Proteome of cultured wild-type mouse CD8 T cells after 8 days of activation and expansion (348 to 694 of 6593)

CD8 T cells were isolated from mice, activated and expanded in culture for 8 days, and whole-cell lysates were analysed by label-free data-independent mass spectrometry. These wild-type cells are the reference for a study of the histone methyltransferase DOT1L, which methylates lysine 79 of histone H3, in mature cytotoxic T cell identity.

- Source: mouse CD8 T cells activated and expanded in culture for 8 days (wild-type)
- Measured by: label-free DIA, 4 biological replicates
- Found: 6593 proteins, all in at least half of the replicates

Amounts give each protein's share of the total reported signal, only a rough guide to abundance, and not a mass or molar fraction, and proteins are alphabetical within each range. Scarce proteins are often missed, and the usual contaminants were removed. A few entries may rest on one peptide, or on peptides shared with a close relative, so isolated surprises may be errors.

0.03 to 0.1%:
- Akr1b1, Aldo-keto reductase family 1 member B1
- Atox1, Copper transport protein ATOX1
- Coro7, Coronin-7
- Cox5a, Cytochrome c oxidase subunit 5A, mitochondrial
- Ddx39b, Spliceosome RNA helicase Ddx39b
- Ewsr1, RNA-binding protein EWS
- Fasn, Fatty acid synthase
- Fen1, Flap endonuclease 1
- Gnb4/Gnb1/Gnb2, Guanine nucleotide-binding protein subunit beta-4
- Hdac1/Hdac2, Histone deacetylase 1
- Idh3a, Isocitrate dehydrogenase [NAD] subunit alpha, mitochondrial
- Lrrc59, Leucine-rich repeat-containing protein 59
- Mcm6, DNA replication licensing factor MCM6
- Mthfd1, C-1-tetrahydrofolate synthase, cytoplasmic
- Myo1g, Unconventional myosin-Ig
- Nmes1, Normal mucosa of esophagus-specific gene 1 protein
- Nono, Non-POU domain-containing octamer-binding protein
- Pcbp2, Poly(rC)-binding protein 2
- Pdia6, Protein disulfide-isomerase A6
- Phf8/Phf2, Histone lysine demethylase PHF8
- Ppa1, Inorganic pyrophosphatase
- Ppp2r1a, Serine/threonine-protein phosphatase 2A 65 kDa regulatory subunit A alpha isoform
- Psmb8, Proteasome subunit beta type-8
- Psmb9, Proteasome subunit beta type-9
- Psmc1, 26S proteasome regulatory subunit 4
- Rbbp4/Rbbp7, Histone-binding protein RBBP4
- Rbm3, RNA-binding protein 3
- Rexo4, RNA exonuclease 4
- Rpl19, Large ribosomal subunit protein eL19
- Rpl36a, Large ribosomal subunit protein eL42
- Rps17, Small ribosomal subunit protein eS17
- Sarnp, SAP domain-containing ribonucleoprotein
- Septin1, Septin-1
- Snrpd2, Small nuclear ribonucleoprotein Sm D2
- Snrpd3, Small nuclear ribonucleoprotein Sm D3
- Sptan1, Spectrin alpha chain, non-erythrocytic 1
- Srsf7, Serine/arginine-rich splicing factor 7
- Stmn1/Stmn2, Stathmin
- Tardbp, TAR DNA-binding protein 43
- Txnl1, Thioredoxin-like protein 1
- Vdac1, Non-selective voltage-gated ion channel VDAC1

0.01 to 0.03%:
- Acaa2, 3-ketoacyl-CoA thiolase, mitochondrial
- Acat1, Acetyl-CoA acetyltransferase, mitochondrial
- Ada, Adenosine deaminase
- Add1, Alpha-adducin
- Adh5, Alcohol dehydrogenase class-3
- Adss2, Adenylosuccinate synthetase isozyme 2
- Ahsa1, Activator of 90 kDa heat shock protein ATPase homolog 1
- Aldh9a1, 4-trimethylaminobutyraldehyde dehydrogenase
- Aldoc/Aldoa, Fructose-bisphosphate aldolase C
- Anp32e, Acidic leucine-rich nuclear phosphoprotein 32 family member E
- Anxa5, Annexin A5
- Ap2s1, AP-2 complex subunit sigma
- Api5, Apoptosis inhibitor 5
- Aprt, Adenine phosphoribosyltransferase
- Arf4/Arf5, ADP-ribosylation factor 4
- Arhgap1, Rho GTPase-activating protein 1
- Arhgef1, Rho guanine nucleotide exchange factor 1
- Arl8a/Arl8b, ADP-ribosylation factor-like protein 8A
- Arpc5l, Actin-related protein 2/3 complex subunit 5-like protein
- Ass1, Argininosuccinate synthase
- Atic, Bifunctional purine biosynthesis protein ATIC
- Atp1a1, Sodium/potassium-transporting ATPase subunit alpha-1
- Atp5f1c, ATP synthase F(1) complex subunit gamma, mitochondrial
- Atp5f1e, ATP synthase F(1) complex subunit epsilon, mitochondrial
- Atp5if1, ATPase inhibitor, mitochondrial
- Atp5pb, ATP synthase peripheral stalk subunit b, mitochondrial
- Atp5pd, ATP synthase peripheral stalk subunit d, mitochondrial
- B2m, Beta-2-microglobulin
- Bin2, Bridging integrator 2
- Bub3, Mitotic checkpoint protein BUB3
- Bzw1, eIF5-mimic protein 2
- Cacybp, Calcyclin-binding protein
- Cad, Multifunctional protein CAD
- Capg, Macrophage-capping protein
- Caprin1, Caprin-1
- Capza2, F-actin-capping protein subunit alpha-2
- Casp3, Caspase-3
- Cct5, T-complex protein 1 subunit epsilon
- Cd3e, T-cell surface glycoprotein CD3 epsilon chain
- Cd48, CD48 antigen
- Cd8b, T-cell surface glycoprotein CD8 beta chain
- Cdv3, Protein CDV3
- Celf2, CUGBP Elav-like family member 2
- Cltc, Clathrin heavy chain 1
- Copa, Coatomer subunit alpha
- Cox7a2, Cytochrome c oxidase subunit 7A2, mitochondrial
- Cpsf2, Cleavage and polyadenylation specificity factor subunit 2
- Cpsf6, Cleavage and polyadenylation specificity factor subunit 6
- Cyb5a, Cytochrome b5
- Cyfip2/Cyfip1, Cytoplasmic FMR1-interacting protein 2
- Cyria/Cyrib, CYFIP-related Rac1 interactor A
- Dars1, Aspartate--tRNA ligase, cytoplasmic
- Dazap1, DAZ-associated protein 1
- Ddost, Dolichyl-diphosphooligosaccharide--protein glycosyltransferase 48 kDa subunit
- Ddt, D-dopachrome decarboxylase
- Ddx1, ATP-dependent RNA helicase DDX1
- Ddx3x, ATP-dependent RNA helicase DDX3X
- Ddx3y/Ddx3x, ATP-dependent RNA helicase DDX3Y
- Ddx46, Probable ATP-dependent RNA helicase DDX46
- Ddx47, Probable ATP-dependent RNA helicase DDX47
- Def6, Differentially expressed in FDCP 6
- Dek, Protein DEK
- Dhfr, Dihydrofolate reductase
- Dhx15, ATP-dependent RNA helicase DHX15
- Dhx9, ATP-dependent RNA helicase A
- Dkc1, H/ACA ribonucleoprotein complex subunit DKC1
- Dlat, Dihydrolipoyllysine-residue acetyltransferase component of pyruvate dehydrogenase complex, mitochondrial
- Dlst, Dihydrolipoyllysine-residue succinyltransferase component of 2-oxoglutarate dehydrogenase complex, mitochondrial
- Dnaja2, DnaJ homolog subfamily A member 2
- Dnajc8, DnaJ homolog subfamily C member 8
- Dnm2, Dynamin-2
- Dnmt1, DNA (cytosine-5)-methyltransferase 1
- Dynll1/Dynll2, Dynein light chain 1, cytoplasmic
- Eif3a, Eukaryotic translation initiation factor 3 subunit A
- Eif3b, Eukaryotic translation initiation factor 3 subunit B
- Eif3d, Eukaryotic translation initiation factor 3 subunit D
- Eif3e, Eukaryotic translation initiation factor 3 subunit E
- Eif3f, Eukaryotic translation initiation factor 3 subunit F
- Eif3g, Eukaryotic translation initiation factor 3 subunit G
- Eif3i, Eukaryotic translation initiation factor 3 subunit I
- Eif4a3, Eukaryotic initiation factor 4A-III
- Eif4b, Eukaryotic translation initiation factor 4B
- Eif4e, Eukaryotic translation initiation factor 4E
- Emb, Embigin
- Eml2, Echinoderm microtubule-associated protein-like 2
- Eprs1, Bifunctional glutamate/proline--tRNA ligase
- Erp44, Endoplasmic reticulum resident protein 44
- Esd, S-formylglutathione hydrolase
- Esyt1, Extended synaptotagmin-1
- Etf1, Eukaryotic peptide chain release factor subunit 1
- Etfa, Electron transfer flavoprotein subunit alpha, mitochondrial
- Etfb, Electron transfer flavoprotein subunit beta
- Fermt3, Fermitin family homolog 3
- Fh, Fumarate hydratase, mitochondrial
- Fkbp4, Peptidyl-prolyl cis-trans isomerase FKBP4
- Flna, Filamin-A
- Fmnl1, Formin-like protein 1
- Fth1, Ferritin heavy chain
- G3bp1, Ras GTPase-activating protein-binding protein 1
- Ganab, Neutral alpha-glucosidase AB
- Gars1, Glycine--tRNA ligase
- Gart, Trifunctional purine biosynthetic protein adenosine-3
- Gatad1, GATA zinc finger domain-containing protein 1
- Gdi2, Rab GDP dissociation inhibitor beta
- Gigyf2, GRB10-interacting GYF protein 2
- Glipr2, Golgi-associated plant pathogenesis-related protein 1
- Glrx, Glutaredoxin-1
- Glrx3, Glutaredoxin-3
- Gls, Glutaminase kidney isoform, mitochondrial
- Glud1, Glutamate dehydrogenase 1, mitochondrial
- Gmds, GDP-mannose 4,6 dehydratase
- Gmfb/Gmfg, Glia maturation factor beta
- Gmps, GMP synthase [glutamine-hydrolyzing]
- Gnb1/Gnb2, Guanine nucleotide-binding protein G(I)/G(S)/G(T) subunit beta-1
- Gsr, Glutathione reductase, mitochondrial
- H2bc26/H2bu2, Histone H2B type 3-B
- H2bc3, Histone H2B type 1-B
- H3c1/H3c2, Histone H3.1
- Hadha, Trifunctional enzyme subunit alpha, mitochondrial
- Hadhb, Trifunctional enzyme subunit beta, mitochondrial
- Hars1, Histidine--tRNA ligase, cytoplasmic
- Hcfc1, Host cell factor 1
- Hcls1, Hematopoietic lineage cell-specific protein
- Hdgf, Hepatoma-derived growth factor
- Hk1, Hexokinase-1
- Hk2/Hk1/Hkdc1, Hexokinase-2
- Hnrnph1/Hnrnph2/Hnrnpf, Heterogeneous nuclear ribonucleoprotein H
- Hp1bp3, Heterochromatin protein 1-binding protein 3
- Hspa4, Heat shock 70 kDa protein 4
- Idh3g, Isocitrate dehydrogenase [NAD] subunit gamma 1, mitochondrial
- Ikzf1, DNA-binding protein Ikaros
- Ikzf3/Ikzf2/Ikzf1, Zinc finger protein Aiolos
- Il16, Pro-interleukin-16
- Ilk, Scaffold protein ILK
- Impa1, Inositol monophosphatase 1
- Iqgap1, Ras GTPase-activating-like protein IQGAP1
- Iqgap2/Iqgap1, Ras GTPase-activating-like protein IQGAP2
- Itgal, Integrin alpha-L
- Itgb2, Integrin beta-2
- Kars1, Lysine--tRNA ligase
- Kctd12, BTB/POZ domain-containing protein KCTD12
- Khdrbs1, KH domain-containing, RNA-binding, signal transduction-associated protein 1
- Khsrp, Far upstream element-binding protein 2
- Krit1, Krev interaction trapped protein 1
- Lasp1, LIM and SH3 domain protein 1
- Limd2, LIM domain-containing protein 2
- Lnpep, Leucyl-cystinyl aminopeptidase
- Lrpprc, Leucine-rich PPR motif-containing protein, mitochondrial
- Lsm6, U6 snRNA-associated Sm-like protein LSm6
- Lta4h, Leukotriene A-4 hydrolase
- Ly6c2, Lymphocyte antigen 6C2
- Lypla2, Acyl-protein thioesterase 2
- Mapre1, Microtubule-associated protein RP/EB family member 1
- Mat2a, S-adenosylmethionine synthase isoform type-2
- Mcm2, DNA replication licensing factor MCM2
- Mcm4, DNA replication licensing factor MCM4
- Me2, NAD-dependent malic enzyme, mitochondrial
- Mki67, Proliferation marker protein Ki-67
- Mreg, Melanoregulin
- Mta2, Metastasis-associated protein MTA2
- Mtatp8, ATP synthase F(0) complex subunit 8
- Mthfd1l, Monofunctional C1-tetrahydrofolate synthase, mitochondrial
- Mtpn, Myotrophin
- Mybbp1a, Myb-binding protein 1A
- Myg1, MYG1 exonuclease
- Naca, Nascent polypeptide-associated complex subunit alpha, muscle-specific form
- Nap1l1/Nap1l4, Nucleosome assembly protein 1-like 1
- Ndufc2, NADH dehydrogenase [ubiquinone] 1 subunit C2
- Nherf1, Na(+)/H(+) exchange regulatory cofactor NHE-RF1
- Nop56, Nucleolar protein 56
- Npc2, NPC intracellular cholesterol transporter 2
- Npm3, Nucleoplasmin-3
- Nup93, Nuclear pore complex protein Nup93
- Nutf2, Nuclear transport factor 2
- Ola1, Obg-like ATPase 1
- Ostf1, Osteoclast-stimulating factor 1
- P4hb, Protein disulfide-isomerase
- Paics, Bifunctional phosphoribosylaminoimidazole carboxylase/phosphoribosylaminoimidazole succinocarboxamide synthetase
- Pak2, Serine/threonine-protein kinase PAK 2
- Pdcd4, Programmed cell death protein 4
- Pdcd6ip, Programmed cell death 6-interacting protein
- Pdha1, Pyruvate dehydrogenase E1 component subunit alpha, somatic form, mitochondrial
- Pdia4, Protein disulfide-isomerase A4
- Pebp1, Phosphatidylethanolamine-binding protein 1
- Pfkl/Pfkm/Pfkp, ATP-dependent 6-phosphofructokinase, liver type
- Pfkp, ATP-dependent 6-phosphofructokinase, platelet type
- Pgd, 6-phosphogluconate dehydrogenase, decarboxylating
- Pgls, 6-phosphogluconolactonase
- Phip, PH-interacting protein
- Plp2, Proteolipid protein 2
- Pmpcb/Uqcrc1, Mitochondrial-processing peptidase subunit beta
- Ppp1ca, Serine/threonine-protein phosphatase PP1-alpha catalytic subunit
- Ppp1cb, Serine/threonine-protein phosphatase PP1-beta catalytic subunit
- Ppp2cb/Ppp2ca, Serine/threonine-protein phosphatase 2A catalytic subunit beta isoform
- Prdx2, Peroxiredoxin-2
- Prdx3, Thioredoxin-dependent peroxide reductase, mitochondrial
- Prdx5, Peroxiredoxin-5, mitochondrial
- Prkar1a, cAMP-dependent protein kinase type I-alpha regulatory subunit
- Prmt1, Protein arginine N-methyltransferase 1
- Prpf19, Pre-mRNA-processing factor 19
- Prpf8, Pre-mRNA-processing-splicing factor 8
- Psat1, Phosphoserine aminotransferase
- Psma3, Proteasome subunit alpha type-3
- Psma5, Proteasome subunit alpha type-5
- Psmb1, Proteasome subunit beta type-1
- Psmb2, Proteasome subunit beta type-2
- Psmb3, Proteasome subunit beta type-3
- Psmb6, Proteasome subunit beta type-6
- Psmc3, 26S proteasome regulatory subunit 6A
- Psmd11, 26S proteasome non-ATPase regulatory subunit 11
- Psmd12, 26S proteasome non-ATPase regulatory subunit 12
- Psmd13, 26S proteasome non-ATPase regulatory subunit 13
- Psmd14, 26S proteasome non-ATPase regulatory subunit 14
- Psmd2, 26S proteasome non-ATPase regulatory subunit 2
- Psmd8, 26S proteasome non-ATPase regulatory subunit 8
- Psme3, Proteasome activator complex subunit 3
- Ptpn6, Tyrosine-protein phosphatase non-receptor type 6
- Pycard, Apoptosis-associated speck-like protein containing a CARD
- Pyhin1, Pyrin and HIN domain-containing protein 1
- Rab1a, Ras-related protein Rab-1A
- Rab35, Ras-related protein Rab-35
- Rab5c/Rab5b/Rab5a, Ras-related protein Rab-5C
- Rab7a, Ras-related protein Rab-7a
- Raly, RNA-binding protein Raly
- Rcbtb2, RCC1 and BTB domain-containing protein 2
- Rcc1, Regulator of chromosome condensation
- Rexo2, Oligoribonuclease, mitochondrial
- Rhoa, Transforming protein RhoA
- Rhog, Rho-related GTP-binding protein RhoG
- Rnh1, Ribonuclease inhibitor
- Rnpep, Aminopeptidase B
- Rnps1, RNA-binding protein with serine-rich domain 1
- Rpl38, Large ribosomal subunit protein eL38
- Rpl9, Large ribosomal subunit protein uL6
- Rpn2, Dolichyl-diphosphooligosaccharide--protein glycosyltransferase subunit 2
- Rps10, Small ribosomal subunit protein eS10
- Rps24, Small ribosomal subunit protein eS24
- Rras/Rras2, Ras-related protein R-Ras
- Rsl1d1, Ribosomal L1 domain-containing protein 1
- Rtcb, RNA-splicing ligase RtcB homolog
- Ruvbl1, RuvB-like 1
- Ruvbl2, RuvB-like 2
- S100a11, Protein S100-A11
- S100a13, Protein S100-A13
- Sae1, SUMO-activating enzyme subunit 1
- Sap18, Histone deacetylase complex subunit SAP18
- Sar1a/Sar1b, Small COPII coat GTPase SAR1A
- Sars1, Serine--tRNA ligase, cytoplasmic
- Sdha, Succinate dehydrogenase [ubiquinone] flavoprotein subunit, mitochondrial
- Sdhb, Succinate dehydrogenase [ubiquinone] iron-sulfur subunit, mitochondrial
- Sec61a1, Protein transport protein Sec61 subunit alpha isoform 1
- Septin11/Septin6, Septin-11
- Septin6, Septin-6
- Septin9, Septin-9
- Sf3b3, Splicing factor 3B subunit 3
- Slc25a11, Mitochondrial 2-oxoglutarate/malate carrier protein
- Slc3a2, Amino acid transporter heavy chain SLC3A2
- Smarca5, SWI/SNF-related matrix-associated actin-dependent regulator of chromatin subfamily A member 5
- Smchd1, Structural maintenance of chromosomes flexible hinge domain-containing protein 1
- Snd1, Staphylococcal nuclease domain-containing protein 1
- Snrnp200, U5 small nuclear ribonucleoprotein 200 kDa helicase
- Snrnp70, U1 small nuclear ribonucleoprotein 70 kDa
- Snrpa1, U2 small nuclear ribonucleoprotein A'
- Snu13, NHP2-like protein 1
- Spp1, Osteopontin
- Srpra, Signal recognition particle receptor subunit alpha
- Srrt, Serrate RNA effector molecule homolog
- Srsf6, Serine/arginine-rich splicing factor 6
- Ssrp1, FACT complex subunit SSRP1
- Stk17b, Serine/threonine-protein kinase 17B
- Stmn2, Stathmin-2
- Stt3a, Dolichyl-diphosphooligosaccharide--protein glycosyltransferase subunit STT3A
- Sumo1, Small ubiquitin-related modifier 1
- Surf4, Surfeit locus protein 4
- Taldo1, Transaldolase
- Tap1, Antigen peptide transporter 1
- Tecr, Very-long-chain enoyl-CoA reductase
- Themis, Protein THEMIS
- Thrap3, Thyroid hormone receptor-associated protein 3
- Tln1, Talin-1
- Tma7, Translation machinery-associated protein 7
- Tmod3, Tropomodulin-3
- Top1, DNA topoisomerase 1
- Tpm4, Tropomyosin alpha-4 chain
- Tpp2, Tripeptidyl-peptidase 2
- Tpt1, Translationally-controlled tumor protein
- Trim28, Transcription intermediary factor 1-beta
- Trmt112, Multifunctional methyltransferase subunit TRM112-like protein
- Trmt1l, tRNA (guanine(27)-N(2))-dimethyltransferase
- Trrap, Transformation/transcription domain-associated protein
- Tuba8, Tubulin alpha-8 chain
- Tufm, Elongation factor Tu, mitochondrial
- Txnrd1, Thioredoxin reductase 1, cytoplasmic
- U2af2, Splicing factor U2AF 65 kDa subunit
- Uba2, SUMO-activating enzyme subunit 2
- Ube2m, NEDD8-conjugating enzyme Ubc12
- Uggt1, UDP-glucose:glycoprotein glucosyltransferase 1
- Uqcrb, Cytochrome b-c1 complex subunit 7
- Uqcrfs1, Cytochrome b-c1 complex subunit Rieske, mitochondrial
- Vars1, Valine--tRNA ligase
- Vasp, Vasodilator-stimulated phosphoprotein
- Vdac3, Non-selective voltage-gated ion channel VDAC3
- Vps35, Vacuolar protein sorting-associated protein 35
- Wnk1, Serine/threonine-protein kinase WNK1
- Ybx1/Ybx3, Y-box-binding protein 1
- Zap70, Tyrosine-protein kinase ZAP-70